**ZNF507 (Zinc finger protein 507), Homo sapiens**

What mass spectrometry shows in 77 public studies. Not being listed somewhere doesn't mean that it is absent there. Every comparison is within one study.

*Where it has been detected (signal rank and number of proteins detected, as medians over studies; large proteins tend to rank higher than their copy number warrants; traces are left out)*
- HT-1080 cells | no. 2200 of 8900 (1 study)
- T-ALL cells | no. 3000 of 7500 (1 study)
- IMR-90 cells | no. 4100 of 8500 (1 study)
- HMC3 cells | no. 4000 of 8200 (1 study)
- iPSC-derived astrocytes (Homo sapiens with JC polyomavirus) | no. 4100 of 7600 (1 study)
- Jurkat cells | no. 4200 of 8100 (2 studies, 3400 to 5100)
- K029A cells | no. 3800 of 6300 (1 study)
- K562 cells | no. 4300 of 7300 (3 studies, 2500 to 5300)
- D283 Med cells | no. 4900 of 9600 (1 study)
- HCT116 cells | no. 4600 of 8100 (4 studies, 2100 to 5100)
- embryoid bodies | no. 5000 of 9500 (1 study)
- Flp-In T-REx 293 cells | no. 4800 of 8300 (1 study)
- HEK293T cells | no. 4700 of 8000 (6 studies, 2900 to 5800)
- MD55A3 cells | no. 4600 of 7700 (1 study)
- HEK293 cells | no. 4900 of 8700 (3 studies, 3800 to 5200)
- HAP1 cells | no. 4600 of 7500 (2 studies, 3700 to 5500)
- SW620 cells | no. 4600 of 7200 (1 study)
- A375 cells | no. 5100 of 9000 (1 study)
- SK-MEL-28 cells | no. 5600 of 11000 (1 study)
- 1321N1 cells | no. 5700 of 11000 (1 study)
- SW1990 cells | no. 4600 of 7000 (1 study)
- MDA-MB-231 cells | no. 4400 of 6400 (1 study)
- KM12 cells | no. 4500 of 6700 (1 study)
- cultured cancer cells | no. 5300 of 8300 (1 study)
- embryonic stem cells | no. 5600 of 9300 (2 studies, 5300 to 5900)
- OVCAR-3 cells | no. 5000 of 7300 (1 study)
- induced pluripotent stem cells | no. 5200 of 8000 (5 studies, 2800 to 6300)
- cancer cell lines | no. 5000 of 7300 (1 study)
- MAST109 cells | no. 5600 of 8700 (1 study)
- SW480 cells | no. 5400 of 7900 (1 study)
- lymphoma cell lines | no. 5900 of 9100 (1 study)
- SH-SY5Y cells | no. 5900 of 9000 (2 studies, 5900 to 6000)
- Mast97 cells | no. 5900 of 8700 (1 study)
- LS180 cells | no. 6600 of 11000 (1 study)
- NALM-6 cells | no. 5700 of 8100 (1 study)
- T-REx-293 cells | no. 6100 of 8900 (1 study)
- Huh7 cells | no. 6900 of 11000 (1 study)

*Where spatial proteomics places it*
- cytosol (UniProt gives nucleus) | U2OS cells, HEK293 cells
- nucleosol | HCC827 cells, MCF7 cells
- nucleus | NCI-H2009 cells

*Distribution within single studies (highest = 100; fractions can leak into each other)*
- HCC1599 cells 100, MDA-MB-231 cells 43, HCC1937 cells 40, MDA-MB-468 cells 40, down to HCC2157 cells 32

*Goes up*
- MG132 vs DMSO in complete medium — human HEK293T cells — 1.6-fold (n=4)
- iPSC 201B7 vs parental dermal fibroblasts — human induced pluripotent stem cells 201B7 vs human dermal fibroblasts HDF1388 in culture — quantified only in iPSC (n=3)
- day 60 vs day 5 of maturation, wild type — human iPSC-derived cardiomyocytes — 14-fold (n=3)
- chronic BRAF-inhibitor resistant vs parental, both DMSO-treated — human K029A melanoma cells — 2-fold (n=3)
- pitavastatin plus GGPP vs pitavastatin alone, in BRAF-inhibitor resistant cells — human K029A melanoma cells — 1.4-fold (n=3)
- large cell neuroendocrine carcinoma vs adenocarcinoma — early-stage non-small cell lung cancer tumours — 1.4-fold (n=10)

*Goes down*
- riboflavin-deficient vs 1 µM riboflavin medium, 144 h — human A375 melanoma cells — 1.5-fold (n=5)
- cortical organoids (IDMA medium) vs undifferentiated iPSCs — 10-week cortical organoids differentiated from human induced pluripotent stem cells vs human induced pluripotent stem cells (UCLiOO017-A-1 line) — quantified only in iPSC (n=3)
- embryoid body differentiation vs undifferentiated stem cells — embryoid bodies differentiated from human HS980 embryonic stem cells vs human HS980 embryonic stem cells — 1.3-fold (n=3)
- chronic heat stress 39 °C for 1 day vs 37 °C, wild type — human HEK293T cells — 1.6-fold (n=3)
- chronic heat stress 39 °C for 4 days vs 37 °C, wild type — human HEK293T cells — 1.7-fold (n=3)
- induced hepatocytes vs iPSCs, both control — induced hepatocytes differentiated from human iPSCs in culture vs human induced pluripotent stem cells — quantified only in iPSC control (n=5)
- Ngn2-induced neurons (18 days) vs hiPSCs — human hiPSC-derived Ngn2-induced neurons vs human hiPSCs — 5.2-fold (n=2)
- day 4 vs day 0 of neuronal differentiation — H9 human embryonic stem cells differentiating into induced neurons by NGN2 induction — 1.5-fold (n=2)
- day 6 vs day 0 of neuronal differentiation — H9 human embryonic stem cells differentiating into induced neurons by NGN2 induction — 1.6-fold (n=2)
- day 8 vs day 0 of neuronal differentiation — H9 human embryonic stem cells differentiating into induced neurons by NGN2 induction — 1.9-fold (n=2)
- day 10 vs day 0 of neuronal differentiation — H9 human embryonic stem cells differentiating into induced neurons by NGN2 induction — 1.9-fold (n=2)
- day 12 vs day 0 of neuronal differentiation — H9 human embryonic stem cells differentiating into induced neurons by NGN2 induction — 2.1-fold (n=2)
- day 7 of neuronal induction vs undifferentiated iPSCs — human iPSC-derived cells carrying doxycycline-inducible NGN2, cultured feeder-free — quantified only in iPSC (n=3)
- day 17 of differentiation vs day 0 — human induced pluripotent stem cells differentiated into keratinocytes in culture — 2.3-fold (n=5)
- day 7 of neuronal differentiation vs undifferentiated iPSCs — human KOLF2.1J iPSCs differentiated into neurons in culture — 2.5-fold (n=5)
- day 10 of neuronal differentiation vs undifferentiated iPSCs — human KOLF2.1J iPSCs differentiated into neurons in culture — 3.1-fold (n=5)
- day 14 of neuronal differentiation vs undifferentiated iPSCs — human KOLF2.1J iPSCs differentiated into neurons in culture — 3.6-fold (n=5)
- day 21 of neuronal differentiation vs undifferentiated iPSCs — human KOLF2.1J iPSCs differentiated into neurons in culture — quantified only in day 0 (n=5)
- pitavastatin (24 h) vs DMSO, in BRAF-inhibitor resistant cells — human K029A melanoma cells — 1.5-fold (n=3)
- pitavastatin (24 h) vs DMSO, in LacZ-expressing cells — chronically BRAF-inhibitor adapted human K029A melanoma cells — 1.3-fold (n=3)
- long-term estrogen-deprived (LTED) cells in their own estrogen-free medium vs parental cells in normal medium — human MCF7 breast cancer cells — 1.9-fold (n=3)
- palbociclib (7 days) vs DMSO, in serum-containing medium — human MDA-MB-231 breast cancer cells — 1.5-fold (n=2)
- palbociclib (7 days) vs DMSO, serum-free medium for the last 24 h — human MDA-MB-231 breast cancer cells — 1.4-fold (n=3)
- radioresistant vs parental (radiosensitive) — human MDA-MB-231 triple-negative breast cancer cells — 4.1-fold (n=3)
- YKL-06-102 (24 h) vs DMSO — human MM.1S multiple myeloma cells — 1.3-fold (n=2)
- RMC-7977 (168 h) vs DMSO — human PANC-1 pancreatic cancer cells — 1.9-fold (n=3)
- 500 nM brequinar (7 days) vs DMSO — human PaTu-8902 pancreatic cancer cells — 1.4-fold (n=3)
- differentiation for 10 days vs undifferentiated, wild type — human SH-SY5Y neuroblastoma cells — 1.9-fold (n=3)

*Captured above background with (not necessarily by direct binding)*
- anti-IGF2BP3 pull-down vs control IgG, DMSO vehicle — anti-IGF2BP3 or control IgG immunoprecipitates from human HCT116 cells — quantified only in IGF2BP3 DMSO (n=3)
- anti-IGF2BP3 pull-down with RNase wash vs control IgG, DMSO vehicle — anti-IGF2BP3 or control IgG immunoprecipitates from human HCT116 cells — quantified only in IGF2BP3 DMSO RNase (n=3)
- FLAG-SCRIB pull-down vs control pull-down — anti-FLAG pull-downs from human HEK293T cells — quantified only in SCRIB bait (n=9)
- BirA*-LSD1 pull-down vs BirA*-NLS — streptavidin pull-downs from human HEK293T cells transiently expressing BirA* fusion proteins — 2.7-fold (n=3)
- HDAC1-BirA* pull-down vs BirA*-NLS — streptavidin pull-downs from human HEK293T cells transiently expressing BirA* fusion proteins — 2.6-fold (n=3)
- BirA*-PHF21A pull-down vs BirA*-NLS — streptavidin pull-downs from human HEK293T cells transiently expressing BirA* fusion proteins — 8.5-fold (n=3)
- GFP-TRIB3 pull-down vs GFP alone — anti-GFP pull-downs from human HEK293T cells transiently expressing GFP-fusion proteins — 40-fold (n=3)
- GFP-TRIB3 N-terminal deletion pull-down vs GFP alone — anti-GFP pull-downs from human HEK293T cells transiently expressing GFP-fusion proteins — 38-fold (n=3)
- GFP-TRIB3 C-terminal deletion pull-down vs GFP alone — anti-GFP pull-downs from human HEK293T cells transiently expressing GFP-fusion proteins — 53-fold (n=3)
- TRMT112-BirA* pull-down vs BirA* alone — BioID streptavidin pull-downs from human HEK293T cells — quantified only in TRMT112 WT (n=5)
- NS5 BioID vs negative control — BioID proximity-labelled proteins from human T-REx HEK293 cells — 5.3-fold (n=4)

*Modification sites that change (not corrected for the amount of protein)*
- S166 phosphorylation (Q8TCN5): additional 10% serum (10 min) vs untreated — human SU-DHL-4 cells — 35-fold higher (n=4)
- S195 phosphorylation (Q8TCN5): Prostetin (250 nM, 1 h) vs DMSO, both stimulated with bFGF — human D425 medulloblastoma cells — 10-fold higher (n=3)
- S388 phosphorylation (Q8TCN5): cisplatin for 24 h vs untreated, V5-CT45 cells — human OVCAR5 ovarian cancer cells — 2.1-fold lower (n=4)
- S388 phosphorylation (Q8TCN5): 10 µM ALGERNON (72 h) vs untreated — human U251 glioblastoma cells — 2.6-fold higher (n=4)
- S404 phosphorylation (Q8TCN5): 30 min anti-IgM stimulation vs unstimulated, both with DMSO solvent — human BL-2 Burkitt lymphoma cells — 2-fold higher (n=2)
- S404 phosphorylation (Q8TCN5): 10% serum (10 min) vs untreated — human cardiac myocytes (HCM) in culture — 10-fold higher (n=4)
- S404 phosphorylation (Q8TCN5): Salmonella infection (30 min) vs uninfected — human HCT116 cells — 4.5-fold higher (n=3)
- S404 phosphorylation (Q8TCN5): Salmonella infection (2 h) vs uninfected — human HCT116 cells — 2.1-fold higher (n=3)
- S404 phosphorylation (Q8TCN5): Salmonella infection for 2 h vs 30 min — human HCT116 cells — 2.3-fold lower (n=3)
- S404 phosphorylation (Q8TCN5): USP7 inhibitor (2 h) vs untreated — human retinal pigment epithelial cells — 2-fold higher (n=3)
- S404 phosphorylation (Q8TCN5): USP7 inhibitor (4 h) vs untreated — human retinal pigment epithelial cells — 1.8-fold higher (n=2)
- S404 phosphorylation (Q8TCN5): okadaic acid vs untreated — human retinal pigment epithelial cells — 1.9-fold higher (n=3)
- S487 phosphorylation (Q8TCN5): Prostetin (250 nM, 1 h) vs DMSO, both stimulated with bFGF — human D425 medulloblastoma cells — 1.4-fold higher (n=3)
- S487 phosphorylation (Q8TCN5): MRTX1257 (24 h) vs DMSO — human NCI-H358 lung cancer cells — 2.4-fold lower (n=4)
- S487 phosphorylation (Q8TCN5): MRTX1257 (24 h) vs DMSO — human SW837 colorectal cancer cells — 1.5-fold lower (n=4)
- S603 phosphorylation (Q8TCN5): 30 min anti-IgM stimulation vs unstimulated, both with DMSO solvent — human BL-2 Burkitt lymphoma cells — 1.7-fold lower (n=2)
- S837 phosphorylation (Q8TCN5): 30 min anti-IgM stimulation vs unstimulated, both with DMSO solvent — human BL-2 Burkitt lymphoma cells — 1.8-fold lower (n=2)
- S884 phosphorylation (Q8TCN5): 30 min anti-IgM stimulation vs unstimulated, both with DMSO solvent — human BL-2 Burkitt lymphoma cells — 1.3-fold higher (n=2)